# Saccharomyces cerevisiae ADR1 – Regulatory protein ADR1

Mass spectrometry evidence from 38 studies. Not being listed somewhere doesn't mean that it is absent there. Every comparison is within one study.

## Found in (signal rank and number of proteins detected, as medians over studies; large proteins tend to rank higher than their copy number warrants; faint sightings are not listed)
• colonies; rank 1100 of 2500 (1 study)
• cultured cells; rank 1900 of 3900 (23 studies, middle half 1400 to 2300)

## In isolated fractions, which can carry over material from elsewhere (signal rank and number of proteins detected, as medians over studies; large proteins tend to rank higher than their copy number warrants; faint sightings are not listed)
• cultured cells, chromatin; rank 190 of 4600 (1 study)
• cultured cells, ER membranes, Rtn1 immunoisolation; rank 580 of 2300 (1 study)
• cultured cells, carbonate-washed membranes; rank 820 of 2900 (1 study)

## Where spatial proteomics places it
• cytosol (UniProt gives nucleus); yeast cells

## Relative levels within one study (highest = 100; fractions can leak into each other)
• fractions of cultured cells: carbonate-washed membranes 100, ER membranes, Rtn1 immunoisolation 71, crude membranes 66, whole 55

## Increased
• tunicamycin (4 h) vs untreated [wild-type Saccharomyces cerevisiae cells grown in SCD medium]: 71x (n=4)
• rpn4 deletion vs wild type, both untreated [wild-type Saccharomyces cerevisiae cells grown in SCD medium]: 3.7x (n=4)
• tunicamycin (4 h) vs untreated, in rpn4 deletion cells [wild-type Saccharomyces cerevisiae cells grown in SCD medium]: 11x (n=4)
• ubc4 deletion vs wild type [exponentially growing Saccharomyces cerevisiae W303 cells in YEPD medium at 25 °C]: 1.5x (n=3)
• 2 h glycerol at 37°C vs glucose, wild type [Saccharomyces cerevisiae BY4741 cells]: 4.3x (n=4)
• 8 mM DTT (2 h) vs untreated [whole-cell homogenate of Saccharomyces cerevisiae (strain SSY122) cells grown in SCD medium]: 17x (n=3)
• 2 ug/ml tunicamycin (3 h) vs untreated [whole-cell homogenate of Saccharomyces cerevisiae (strain SSY122) cells grown in SCD medium]: 71x (n=3)
• ethanol vs glucose as carbon source, wild type [Saccharomyces cerevisiae cells]: 2.4x (n=4)
• oleate vs glucose as carbon source [whole cells of Saccharomyces cerevisiae strain BY4741]: 1.9x (n=4)
• 37 °C vs 23 °C in wild type [mitochondria isolated from Saccharomyces cerevisiae YPH499 cells]: 2.4x (n=4)

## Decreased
• nitrogen limitation (C/N 30) vs carbon limitation [Saccharomyces cerevisiae chemostat cultures at dilution rate 0.2 per hour]: 1.8x (n=2)
• nitrogen limitation (C/N 50) vs carbon limitation [Saccharomyces cerevisiae chemostat cultures at dilution rate 0.2 per hour]: 3x (n=2)
• nitrogen limitation (C/N 115) vs carbon limitation [Saccharomyces cerevisiae chemostat cultures at dilution rate 0.2 per hour]: 2.9x (n=2)
• Zeocin vs untreated, in wild-type cells [chromatin fraction of alpha-factor G1-arrested Saccharomyces cerevisiae cells]: 1.5x (n=3)
• Zeocin vs untreated, in wild-type cells [whole-cell extract of alpha-factor G1-arrested Saccharomyces cerevisiae cells]: 1.3x (n=3)
• Zeocin vs untreated, in arp8 deletion cells [whole-cell extract of alpha-factor G1-arrested Saccharomyces cerevisiae cells]: 1.6x (n=3)
• 2 h recovery vs YPE growth, wild type [Saccharomyces cerevisiae cells]: 4.8x (n=3)
• 10 h vs 0 h in sporulation medium [diploid SK1 budding yeast cells]: 2x (n=3)
• rrp6 deletion vs wild type, both naive [Saccharomyces cerevisiae BY4741 rrp6 deletion cells vs Saccharomyces cerevisiae BY4741 wild-type cells]: 2.2x (n=4)
• pho81 deletion vs wild type, both under phosphate starvation [Saccharomyces cerevisiae W303-derived yeast cells]: 1.5x (n=3)
• atg13 deletion vs wild type, both under nitrogen starvation [Saccharomyces cerevisiae W303-derived yeast cells]: 3.5x (n=3)
• desiccated and rehydrated soluble fraction vs total lysate [clarified lysate of Saccharomyces cerevisiae BY4742 cells from log-phase culture]: 2x (n=3)

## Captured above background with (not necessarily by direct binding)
• His-Hsc82 pull-down vs untagged strain pull-down [cobalt-affinity pull-downs from UV-irradiated Saccharomyces cerevisiae W303 cells]: 2.5x (n=3)
• Prp43-TAP pull-down vs untagged control pull-down [TAP pull-downs from Saccharomyces cerevisiae BY4741 cells grown in YPD]: 4.5x (n=4)

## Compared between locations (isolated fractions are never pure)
• Elo3-isolated ER membranes vs whole cell lysate [Saccharomyces cerevisiae cells expressing Elo3 bait grown in SCD complete medium]: 1.7x higher (n=3)
• Rtn1-isolated ER membranes vs whole cell lysate [Saccharomyces cerevisiae cells expressing Rtn1 bait grown in SCD complete medium]: 1.7x higher (n=3)

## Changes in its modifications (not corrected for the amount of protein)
• S212 phosphorylation (P07248): starvation vs exponential growth [Saccharomyces cerevisiae BY4741 cells]: 6.6x higher (n=2)
• S23 phosphorylation (P07248): nitrogen starvation vs exponential growth, wild type [Saccharomyces cerevisiae wild-type cells grown in synthetic dextrose complete medium]: 5x higher (n=6)
• S230 phosphorylation (P07248): 8 days of starvation vs exponential growth, both untreated [Saccharomyces cerevisiae cells grown in SD medium]: 3.9x higher (n=3)
• S230 phosphorylation (P07248): starvation vs exponential growth [Saccharomyces cerevisiae BY4741 cells]: 3.7x higher (n=2)
• S325 phosphorylation (P07248): 8 days of starvation vs exponential growth, both untreated [Saccharomyces cerevisiae cells grown in SD medium]: 2.1x higher (n=3)
• S337 phosphorylation (P07248): nitrogen starvation vs exponential growth, wild type [Saccharomyces cerevisiae wild-type cells grown in synthetic dextrose complete medium]: 1.6x lower (n=6)
• S371 phosphorylation (P07248): nitrogen starvation vs exponential growth, wild type [Saccharomyces cerevisiae wild-type cells grown in synthetic dextrose complete medium]: 2.1x higher (n=6)
• S54 phosphorylation (P07248): nitrogen starvation vs exponential growth, wild type [Saccharomyces cerevisiae wild-type cells grown in synthetic dextrose complete medium]: 1.9x lower (n=6)
• T188 and/or T193 phosphorylation (P07248): 8 days of starvation vs exponential growth, both untreated [Saccharomyces cerevisiae cells grown in SD medium]: quantified only in day 8 untreated (n=3)
• T193 phosphorylation (P07248): rapamycin for 1 h vs untreated, in npr1 deletion cells [Saccharomyces cerevisiae cells grown in synthetic dextrose complete medium]: 2x lower (n=3)
• T259 phosphorylation (P07248): starvation vs exponential growth [Saccharomyces cerevisiae BY4741 cells]: 3.2x higher (n=2)
• T63 phosphorylation (P07248): nitrogen starvation vs exponential growth, wild type [Saccharomyces cerevisiae wild-type cells grown in synthetic dextrose complete medium]: 1.8x lower (n=6)
• T96 phosphorylation (P07248): nitrogen starvation vs exponential growth, wild type [Saccharomyces cerevisiae wild-type cells grown in synthetic dextrose complete medium]: 1.6x lower (n=6)